**Mus musculus Plet1 (Placenta-expressed transcript 1 protein)**

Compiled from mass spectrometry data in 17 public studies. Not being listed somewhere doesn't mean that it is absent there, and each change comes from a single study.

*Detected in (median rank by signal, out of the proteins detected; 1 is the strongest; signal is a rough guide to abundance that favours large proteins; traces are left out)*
tear fluid | rank 140 of 1300 (2 studies, 97 to 190)
saliva | rank 370 of 2700 (1 study)
bone marrow-derived dendritic cells | rank 440 of 3200 (1 study)
prostate | rank 1100 of 3100 (2 studies, 1000 to 1100)
submandibular gland | rank 1800 of 3900 (1 study)
colon | rank 3500 of 9400 (2 studies, 2800 to 4100)
sublingual gland | rank 2600 of 3900 (1 study)
colon epithelium (Mus musculus with Citrobacter rodentium) | rank 3400 of 6300 (1 study)
colon epithelial cells | rank 3500 of 6800 (3 studies, 3100 to 4400)
nucleus pulposus | rank 2800 of 4300 (1 study)

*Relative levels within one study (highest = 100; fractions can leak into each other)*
fractions of 4T1 cells: motile vesicles 100, small extracellular vesicles 54, 2800 g pellet 27, large extracellular vesicles 20, down to blebbisomes 5

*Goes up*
wild-type C. rodentium-attached cells (6 dpi) vs uninfected — EpCAM+ colonic epithelial cells sorted from distal colon of C57BL/6 mice — 14x (n=3)
CRM12 C. rodentium-attached cells (6 dpi) vs uninfected — EpCAM+ colonic epithelial cells sorted from distal colon of C57BL/6 mice — 9.4x (n=3)
wild-type Citrobacter rodentium infection vs uninfected — intestinal epithelial cells isolated from the colon of mice — 9.8x (n=2)

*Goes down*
cligosiban vs vehicle gel, both with imiquimod — back skin of adult mice — 3.1x (n=6)
anti-IL-17RA antibody vs vehicle gel, both with imiquimod — back skin of adult mice — 2.9x (n=6)
corneal abrasion (18 h) vs basal, in Pax6+/+ mice — tears of adult female mice — 1.6x (n=5)

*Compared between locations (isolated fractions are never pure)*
MoVes vs small EVs — extracellular vesicles from mouse 4T1 breast cancer cells — 2x higher (n=3)
MoVes vs large EVs — extracellular vesicles from mouse 4T1 breast cancer cells — 4.3x higher (n=3)

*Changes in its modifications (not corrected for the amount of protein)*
S152 O-GalNAc glycosylation (Q8VEN2): Galnt3 knockout vs wild type — submandibular gland of six-month-old female mice — 3.8x higher (n=2)
S152 O-GalNAc glycosylation (Q8VEN2): Galnt3 knockout vs wild type — submandibular gland of six-month-old male mice — 6.4x higher (n=2)
S154 O-GalNAc glycosylation (Q8VEN2): Galnt3 knockout vs wild type — submandibular gland of six-month-old male mice — 3.3x higher (n=2)
S161 O-GalNAc glycosylation (Q8VEN2): Galnt3 knockout vs wild type — submandibular gland of six-month-old female mice — 9.4x higher (n=2)
S161 O-GalNAc glycosylation (Q8VEN2): Galnt3 knockout vs wild type — submandibular gland of six-month-old male mice — 110x higher (n=2)
T155 O-GalNAc glycosylation (Q8VEN2): Galnt3 knockout vs wild type — submandibular gland of six-month-old female mice — 2.2x higher (n=2)
T155 O-GalNAc glycosylation (Q8VEN2): Galnt3 knockout vs wild type — submandibular gland of six-month-old male mice — 2.8x higher (n=2)
T169 O-GalNAc glycosylation (Q8VEN2): Galnt3 knockout vs wild type — submandibular gland of six-month-old female mice — 1.5x higher (n=2)
T169 O-GalNAc glycosylation (Q8VEN2): Galnt3 knockout vs wild type — submandibular gland of six-month-old male mice — 38x higher (n=2)
T186 O-GalNAc glycosylation (Q8VEN2): Galnt3 knockout vs wild type — submandibular gland of six-month-old male mice — 18x higher (n=2)
T202 O-GalNAc glycosylation (Q8VEN2): Galnt3 knockout vs wild type — submandibular gland of six-month-old female mice — quantified only in F SMG KO (n=2)